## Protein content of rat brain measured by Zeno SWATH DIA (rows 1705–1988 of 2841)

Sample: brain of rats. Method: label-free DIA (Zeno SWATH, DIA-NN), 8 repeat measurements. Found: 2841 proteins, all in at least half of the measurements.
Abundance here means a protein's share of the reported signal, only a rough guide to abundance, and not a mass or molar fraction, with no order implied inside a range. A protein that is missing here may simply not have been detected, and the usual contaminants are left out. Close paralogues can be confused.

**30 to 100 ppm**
- Abcb7 – Iron-sulfur clusters transporter ABCB7, mitochondrial [Q704E8]
- Abcb8 – Mitochondrial potassium channel ATP-binding subunit [Q5RKI8]
- Abcf1 – ATP-binding cassette sub-family F member 1 [Q6MG08]
- Abhd10 – Palmitoyl-protein thioesterase ABHD10, mitochondrial [Q5I0K5]
- Abhd6 – Monoacylglycerol lipase ABHD6 [Q5XI64]
- Acaca – Acetyl-CoA carboxylase 1 [P11497]
- Acbd3 – Golgi resident protein GCP60 [Q7TNY6]
- Acsl4 – Long-chain-fatty-acid--CoA ligase 4 [O35547]
- Acsl5 – Long-chain-fatty-acid--CoA ligase 5 [O88813]
- Actl6b – Actin-like protein 6B [P86173]
- Adam10 – Disintegrin and metalloproteinase domain-containing protein 10 [Q10743]
- Adhfe1 – Hydroxyacid-oxoacid transhydrogenase, mitochondrial [Q4QQW3]
- Adrm1 – Proteasomal ubiquitin receptor ADRM1 [Q9JMB5]
- Afdn – Afadin [O35889]
- Ak2 – Adenylate kinase 2, mitochondrial [P29410]
- Akap2 – A-kinase anchor protein 2 [Q5U301]
- Akt1 – RAC-alpha serine/threonine-protein kinase [P47196]
- Akt3 – RAC-gamma serine/threonine-protein kinase [Q63484]
- Alad – Delta-aminolevulinic acid dehydratase [P06214]
- Ampd1 – AMP deaminase 1 [P10759]
- Anp32e – Acidic leucine-rich nuclear phosphoprotein 32 family member E [Q5XIE0]
- Aox1 – Aldehyde oxidase 1 [Q9Z0U5]
- Apoa2 – Apolipoprotein A-II [P04638]
- Arfgef2 – Brefeldin A-inhibited guanine nucleotide-exchange protein 2 [Q7TSU1]
- Arfip2 – Arfaptin-2 [Q6AY65]
- Arhgap29 – Rho GTPase-activating protein 29 [Q5PQJ5]
- Armcx3 – Armadillo repeat-containing X-linked protein 3 [Q5XID7]
- Armt1 – Damage-control phosphatase ARMT1 [Q6AYT5]
- Arpc1b – Actin-related protein 2/3 complex subunit 1B [O88656]
- Atat1 – Alpha-tubulin N-acetyltransferase 1 [Q6MG11]
- Atg3 – Ubiquitin-like-conjugating enzyme ATG3 [Q6AZ50]
- B2m – Beta-2-microglobulin [P07151]
- Bckdhb – 2-oxoisovalerate dehydrogenase subunit beta, mitochondrial [P35738]
- Brinp1 – BMP/retinoic acid-inducible neural-specific protein 1 [Q925T8]
- Bzw2 – eIF5-mimic protein 1 [Q9WTT7]
- Cacng2 – Voltage-dependent calcium channel gamma-2 subunit [Q71RJ2]
- Cacng8 – Voltage-dependent calcium channel gamma-8 subunit [Q8VHW5]
- Cast – Calpastatin [P27321]
- Ccdc22 – Coiled-coil domain-containing protein 22 [P86182]
- Ccdc93 – Coiled-coil domain-containing protein 93 [Q5BJT7]
- Ccs – Copper chaperone for superoxide dismutase [Q9JK72]
- Cd48 – CD48 antigen [P10252]
- Cdk18 – Cyclin-dependent kinase 18 [O35832]
- Cept1 – Choline/ethanolaminephosphotransferase 1 [Q6AXM5]
- Ces1c – Carboxylesterase 1C [P10959]
- Chid1 – Chitinase domain-containing protein 1 [A0JPQ9]
- Cirbp – Cold-inducible RNA-binding protein [P60825]
- Clic1 – Chloride intracellular channel protein 1 [Q6MG61]
- Clpb – Mitochondrial disaggregase [Q9WTT2]
- Clvs1 – Clavesin-1 [A6JFQ6]
- Clvs2 – Clavesin-2 [A6JUQ6]
- Clybl – Citramalyl-CoA lyase, mitochondrial [Q5I0K3]
- Cnbp – CCHC-type zinc finger nucleic acid binding protein [P62634]
- Cntn4 – Contactin-4 [Q62845]
- Cpt2 – Carnitine O-palmitoyltransferase 2, mitochondrial [P18886]
- Creld1 – Protein disulfide isomerase Creld1 [Q4V7F2]
- Crp – C-reactive protein [P48199]
- Crtc1 – CREB-regulated transcription coactivator 1 [Q157S1]
- Crtc2 – CREB-regulated transcription coactivator 2 [Q3LRZ1]
- Csk – Tyrosine-protein kinase CSK [P32577]
- Cspg4 – Chondroitin sulfate proteoglycan 4 [Q00657]
- Ctnnd2 – Catenin delta-2 [O35116]
- Cuta – Protein CutA [Q6MGD0]
- Cxadr – Coxsackievirus and adenovirus receptor homolog [Q9R066]
- Cygb – Cytoglobin [Q921A4]
- Cyld – Ubiquitin carboxyl-terminal hydrolase CYLD [Q66H62]
- Cyp2b1 – Cytochrome P450 2B1 [P00176]
- Cyp3a2 – Cytochrome P450 3A2 [P05183]
- Dab2ip – Disabled homolog 2-interacting protein [Q6P730]
- Dcakd – Dephospho-CoA kinase domain-containing protein [Q6AY55]
- Dclk2 – Serine/threonine-protein kinase DCLK2 [Q5MPA9]
- Ddc – Aromatic-L-amino-acid decarboxylase [P14173]
- Ddx46 – Probable ATP-dependent RNA helicase DDX46 [Q62780]
- Derpc – Decreased expression in renal and prostate cancer protein [B2RYL1]
- Dhrs7b – Dehydrogenase/reductase SDR family member 7B [Q5RJY4]
- Dlgap2 – Disks large-associated protein 2 [P97837]
- Dnai1 – Dynein axonemal intermediate chain 1 [Q5XIL8]
- Dnajc8 – DnaJ homolog subfamily C member 8 [Q642C0]
- Drap1 – Dr1-associated corepressor [A0JPP1]
- Ehd2 – EH domain-containing protein 2 [Q4V8H8]
- Eif3g – Eukaryotic translation initiation factor 3 subunit G [Q5RK09]
- Eif5b – Eukaryotic translation initiation factor 5B [B2GUV7]
- Eipr1 – EARP and GARP complex-interacting protein 1 [Q5PPK9]
- Elp2 – Elongator complex protein 2 [Q496Z0]
- Emc10 – ER membrane protein complex subunit 10 [Q6AYH6]
- Emc2 – ER membrane protein complex subunit 2 [B0BNG0]
- Emc8 – ER membrane protein complex subunit 8 [Q5FVL2]
- Ermp1 – Endoplasmic reticulum metallopeptidase 1 [Q6UPR8]
- Evl – Ena/VASP-like protein [O08719]
- Exoc2 – Exocyst complex component 2 [O54921]
- Faah – Fatty-acid amide hydrolase 1 [P97612]
- Fabp4 – Fatty acid-binding protein, adipocyte [P70623]
- Farsa – Phenylalanine--tRNA ligase alpha subunit [Q505J8]
- Fbxo6 – F-box only protein 6 [Q923V4]
- Fhit – Bis(5'-adenosyl)-triphosphatase [Q9JIX3]
- Fkbp1b – Peptidyl-prolyl cis-trans isomerase FKBP1B [P97534]
- Fmr1 – Fragile X messenger ribonucleoprotein 1 [Q80WE1]
- Fnbp1 – Formin-binding protein 1 [Q8R511]
- Fyn – Tyrosine-protein kinase Fyn [Q62844]
- Gaa – Lysosomal alpha-glucosidase [Q6P7A9]
- Gabra3 – Gamma-aminobutyric acid receptor subunit alpha-3 [P20236]
- Gde1 – Glycerophosphodiester phosphodiesterase 1 [Q9JL55]
- Gfm1 – Elongation factor G, mitochondrial [Q07803]
- Ghitm – Growth hormone-inducible transmembrane protein [Q5XIA8]
- Gipc1 – PDZ domain-containing protein GIPC1 [Q9Z254]
- Glrx2 – Glutaredoxin-2, mitochondrial [Q6AXW1]
- Golga4 – Golgin subfamily A member 4 [Q5U4E6]
- Golga7 – Golgin subfamily A member 7 [Q6AYQ1]
- Gpc1 – Glypican-1 [P35053]
- Gpcpd1 – Glycerophosphocholine phosphodiesterase GPCPD1 [Q80VJ4]
- Gpsm1 – G-protein-signaling modulator 1 [Q9R080]
- Grin2a – Glutamate receptor ionotropic, NMDA 2A [Q00959]
- Grin2b – Glutamate receptor ionotropic, NMDA 2B [Q00960]
- Grm1 – Metabotropic glutamate receptor 1 [P23385]
- Gss – Glutathione synthetase [P46413]
- Gsta6 – Glutathione S-transferase A6 [Q6AXY0]
- H1-1 – Histone H1.1 [D4A3K5]
- Hdac1 – Histone deacetylase 1 [Q4QQW4]
- Hint3 – Adenosine 5'-monophosphoramidase HINT3 [Q8K3P7]
- Hmga1 – High mobility group protein HMG-I/HMG-Y [Q8K585]
- Hmgcl – Hydroxymethylglutaryl-CoA lyase, mitochondrial [P97519]
- Hp – Haptoglobin [P06866]
- Hsd17b11 – Estradiol 17-beta-dehydrogenase 11 [Q6AYS8]
- Hsd17b8 – (3R)-3-hydroxyacyl-CoA dehydrogenase [Q6MGB5]
- Hsdl1 – Inactive hydroxysteroid dehydrogenase-like protein 1 [Q4V8B7]
- Htt – Huntingtin [P51111]
- Ide – Insulin-degrading enzyme [P35559]
- Idi1 – Isopentenyl-diphosphate Delta-isomerase 1 [O35760]
- Igh-1a – Ig gamma-2B chain C region [P20761]
- Ilk – Scaffold protein ILK [Q99J82]
- Ipcef1 – Interactor protein for cytohesin exchange factors 1 [Q80VL0]
- Isca1 – Iron-sulfur cluster assembly 1 homolog, mitochondrial [Q80W96]
- Isoc1 – Isochorismatase domain-containing protein 1 [Q6I7R3]
- Itm2c – Integral membrane protein 2C [Q5PQL7]
- Jpt1 – Jupiter microtubule associated homolog 1 [Q6AXU6]
- Katnal1 – Katanin p60 ATPase-containing subunit A-like 1 [Q5XIK7]
- Kcnip4 – Kv channel-interacting protein 4 [Q99MG9]
- Kcnj10 – ATP-sensitive inward rectifier potassium channel 10 [P49655]
- Kif21b – Kinesin-like protein KIF21B [F1M5N7]
- Kif3c – Kinesin-like protein KIF3C [O55165]
- Kifbp – KIF-binding protein [Q4G074]
- Lamp2 – Lysosome-associated membrane glycoprotein 2 [P17046]
- Lcmt1 – Leucine carboxyl methyltransferase 1 [Q6P4Z6]
- Lima1 – LIM domain and actin-binding protein 1 [F1LR10]
- Lrrc4b – Leucine-rich repeat-containing protein 4B [P0CC10]
- Lysmd1 – LysM and putative peptidoglycan-binding domain-containing protein 1 [Q5HZA4]
- Macrod1 – ADP-ribose glycohydrolase MACROD1 [Q8K4G6]
- Man2c1 – Alpha-mannosidase 2C1 [P21139]
- Mcam – Cell surface glycoprotein MUC18 [Q9EPF2]
- Mccc1 – Methylcrotonoyl-CoA carboxylase subunit alpha, mitochondrial [Q5I0C3]
- Mccc2 – Methylcrotonoyl-CoA carboxylase beta chain, mitochondrial [Q5XIT9]
- Mcts1 – Malignant T-cell-amplified sequence 1 [Q4G009]
- Mesd – LRP chaperone MESD [Q5U2R7]
- Mobp – Myelin-associated oligodendrocyte basic protein [Q63327]
- Mogs – Mannosyl-oligosaccharide glucosidase [O88941]
- Mpp3 – MAGUK p55 subfamily member 3 [O88954]
- Mri1 – Methylthioribose-1-phosphate isomerase [Q5HZE4]
- Mtfr1l – Mitochondrial fission regulator 1-like [Q5XII9]
- Mtor – Serine/threonine-protein kinase mTOR [P42346]
- Myg1 – MYG1 exonuclease [Q641W2]
- Myo1c – Unconventional myosin-Ic [Q63355]
- Naa11 – N-alpha-acetyltransferase 11 [Q4V8K3]
- Naa25 – N-alpha-acetyltransferase 25, NatB auxiliary subunit [Q6QI44]
- Nae1 – NEDD8-activating enzyme E1 regulatory subunit [Q9Z1A5]
- Nat8l – N-acetylaspartate synthetase [D3ZVU9]
- Ncstn – Nicastrin [Q8CGU6]
- Ndufaf4 – NADH dehydrogenase [ubiquinone] 1 alpha subcomplex assembly factor 4 [Q9NQR8]
- Ndufaf5 – Arginine-hydroxylase NDUFAF5, mitochondrial [B2GV71]
- Neu1 – Sialidase-1 [Q99PW3]
- Nf1 – Neurofibromin [P97526]
- Nid1 – Nidogen-1 [P08460]
- Nisch – Nischarin [Q4G017]
- Nit2 – Omega-amidase NIT2 [Q497B0]
- Nmral1 – NmrA-like family domain-containing protein 1 [P86172]
- Nol3 – Nucleolar protein 3 [Q62881]
- Nploc4 – Nuclear protein localization protein 4 homolog [Q9ES54]
- Nqo1 – NAD(P)H dehydrogenase [quinone] 1 [P05982]
- Nrdc – Nardilysin [P47245]
- Nrxn2 – Neurexin-2 [Q63374]
- Nt5c3b – 7-methylguanosine phosphate-specific 5'-nucleotidase [Q6AYP7]
- Nt5e – 5'-nucleotidase [P21588]
- Nucb2 – Nucleobindin-2 [Q9JI85]
- Nudcd2 – NudC domain-containing protein 2 [Q5M823]
- Nudt4 – Diphosphoinositol polyphosphate phosphohydrolase 2 [Q99MY2]
- Nudt5 – ADP-sugar pyrophosphatase [Q6AY63]
- Ocrl – Inositol polyphosphate 5-phosphatase OCRL [D3ZGS3]
- Osgep – tRNA N6-adenosine threonylcarbamoyltransferase [Q9WVS2]
- Ostf1 – Osteoclast-stimulating factor 1 [Q6P686]
- Pabpn1l – Embryonic polyadenylate-binding protein 2 [B0BNE4]
- Pafah1b3 – Platelet-activating factor acetylhydrolase IB subunit alpha1 [O35263]
- Pak3 – Serine/threonine-protein kinase PAK 3 [Q62829]
- Pi4k2a – Phosphatidylinositol 4-kinase type 2-alpha [Q99M64]
- Pik3c3 – Phosphatidylinositol 3-kinase catalytic subunit type 3 [O88763]
- Plcb4 – 1-phosphatidylinositol 4,5-bisphosphate phosphodiesterase beta-4 [Q9QW07]
- Plcd1 – 1-phosphatidylinositol 4,5-bisphosphate phosphodiesterase delta-1 [P10688]
- Podxl – Podocalyxin [Q9WTQ2]
- Pomgnt2 – Protein O-linked-mannose beta-1,4-N-acetylglucosaminyltransferase 2 [Q5NDF0]
- Ppm1b – Protein phosphatase 1B [P35815]
- Ppp1r11 – E3 ubiquitin-protein ligase PPP1R11 [Q6MFY6]
- Preb – Guanine nucleotide-exchange factor SEC12 [Q9WTV0]
- Prkaa2 – 5'-AMP-activated protein kinase catalytic subunit alpha-2 [Q09137]
- Prpsap1 – Phosphoribosyl pyrophosphate synthase-associated protein 1 [Q63468]
- Prrt2 – Proline-rich transmembrane protein 2 [D3ZFB6]
- Psd – PH and SEC7 domain-containing protein 1 [Q9ESQ7]
- Ptbp1 – Polypyrimidine tract-binding protein 1 [Q00438]
- Ptbp2 – Polypyrimidine tract-binding protein 2 [Q66H20]
- Ptprf – Receptor-type tyrosine-protein phosphatase F [Q64604]
- Ptprn2 – Receptor-type tyrosine-protein phosphatase N2 [Q63475]
- Pycr3 – Pyrroline-5-carboxylate reductase 3 [Q5PQJ6]
- Q5U2Q3 – Ester hydrolase C11orf54 homolog
- Rab12 – Ras-related protein Rab-12 [P35284]
- Rab19 – Ras-related protein Rab-19 [Q5M7U5]
- Rab27b – Ras-related protein Rab-27B [Q99P74]
- Rab3gap1 – Rab3 GTPase-activating protein catalytic subunit [P69735]
- Rab8b – Ras-related protein Rab-8B [P70550]
- Rabep1 – Rab GTPase-binding effector protein 1 [O35550]
- Rasa1 – Ras GTPase-activating protein 1 [P50904]
- Rasa3 – Ras GTPase-activating protein 3 [Q9QYJ2]
- Rbm8a – RNA-binding protein 8A [Q27W01]
- Rbp1 – Retinol-binding protein 1 [P02696]
- Reep6 – Receptor expression-enhancing protein 6 [Q5XI60]
- Rhot2 – Mitochondrial Rho GTPase 2 [Q7TSA0]
- Rilpl1 – RILP-like protein 1 [D3ZUQ0]
- Rmdn3 – Regulator of microtubule dynamics protein 3 [Q66H15]
- Rnmt – mRNA cap guanine-N(7) methyltransferase [Q5U2U7]
- Rnps1 – RNA-binding protein with serine-rich domain 1 [Q6AYK1]
- Rplp1 – Large ribosomal subunit protein P1 [P19944]
- Rps6ka1 – Ribosomal protein S6 kinase alpha-1 [Q63531]
- Rwdd1 – RWD domain-containing protein 1 [Q99ND9]
- Sbds – Ribosome maturation protein SBDS [Q5RK30]
- Scg3 – Secretogranin-3 [P47868]
- Scn1a – Sodium channel protein type 1 subunit alpha [P04774]
- Scn1b – Sodium channel regulatory subunit beta-1 [Q00954]
- Sec61a1 – Protein transport protein Sec61 subunit alpha isoform 1 [P61621]
- Secisbp2 – Selenocysteine insertion sequence-binding protein 2 [Q9QX72]
- Serpine2 – Glia-derived nexin [P07092]
- Setd3 – Actin-histidine N-methyltransferase [G3V6U9]
- Shc3 – SHC-transforming protein 3 [O70143]
- Shtn1 – Shootin-1 [A0MZ67]
- Skic8 – Superkiller complex protein 8 [Q4V7A0]
- Slc16a1 – Monocarboxylate transporter 1 [P53987]
- Slc22a23 – Solute carrier family 22 member 23 [Q9QZG1]
- Slc30a1 – Proton-coupled zinc antiporter SLC30A1 [Q62720]
- Slmap – Sarcolemmal membrane-associated protein [P0C219]
- Smu1 – WD40 repeat-containing protein SMU1 [Q99M63]
- Snrnp200 – U5 small nuclear ribonucleoprotein 200 kDa helicase [F1LNJ2]
- Spr – Sepiapterin reductase [P18297]
- Srgap2 – SLIT-ROBO Rho GTPase-activating protein 2 [D4A208]
- Stim1 – Stromal interaction molecule 1 [P84903]
- Stoml2 – Stomatin-like protein 2, mitochondrial [Q4FZT0]
- Supv3l1 – ATP-dependent RNA helicase SUPV3L1, mitochondrial [Q5EBA1]
- Surf1 – Surfeit locus protein 1 [Q9QXU2]
- Syt3 – Synaptotagmin-3 [P40748]
- Taok3 – Serine/threonine-protein kinase TAO3 [Q53UA7]
- Tars2 – Threonine--tRNA ligase, mitochondrial [Q68FW7]
- Tcea1 – Transcription elongation factor A protein 1 [Q4KLL0]
- Tecpr1 – Tectonin beta-propeller repeat-containing protein 1 [Q3ZBA0]
- Timm10 – Mitochondrial import inner membrane translocase subunit Tim10 [P62074]
- Timm21 – Mitochondrial import inner membrane translocase subunit Tim21 [Q5U2X7]
- Tjp1 – Tight junction protein ZO-1 [A0A0G2K2P5]
- Tm9sf2 – Transmembrane 9 superfamily member 2 [Q66HG5]
- Tm9sf4 – Transmembrane 9 superfamily member 4 [Q4KLL4]
- Tmed5 – Transmembrane emp24 domain-containing protein 5 [Q6AXN3]
- Tmem126a – Transmembrane protein 126A [Q5HZA9]
- Tmpo – Lamina-associated polypeptide 2, isoform beta [Q62733]
- Top1 – DNA topoisomerase 1 [Q9WUL0]
- Tp53i11 – Tumor protein p53-inducible protein 11 [B3DMA0]
- Tprg1l – Tumor protein p63-regulated gene 1-like protein [A8WCF8]
- Trappc13 – Trafficking protein particle complex subunit 13 [Q5M887]
- Trappc4 – Trafficking protein particle complex subunit 4 [Q69BT7]
- Tubg1 – Tubulin gamma-1 chain [P83888]
- Txndc9 – Thioredoxin domain-containing protein 9 [Q8K581]
- Ube2d1 – Ubiquitin-conjugating enzyme E2 D1 [D3ZDK2]
- Ubl4a – Ubiquitin-like protein 4A [B2GV38]
- Ubr4 – E3 ubiquitin-protein ligase UBR4 [Q2TL32]
- Ufl1 – E3 UFM1-protein ligase 1 [B2GV24]
- Usp15 – Ubiquitin carboxyl-terminal hydrolase 15 [Q9R085]
- Vipas39 – Spermatogenesis-defective protein 39 homolog [Q5PQN6]
- Vps28 – Vacuolar protein sorting-associated protein 28 homolog [B5DEN9]
- Vps52 – Vacuolar protein sorting-associated protein 52 homolog [O55166]
- Wdr44 – WD repeat-containing protein 44 [Q9R037]
- Wipf3 – WAS/WASL-interacting protein family member 3 [Q9Z0G8]
- Wnk1 – Serine/threonine-protein kinase WNK1 [Q9JIH7]
- Yes1 – Tyrosine-protein kinase Yes [F1LM93]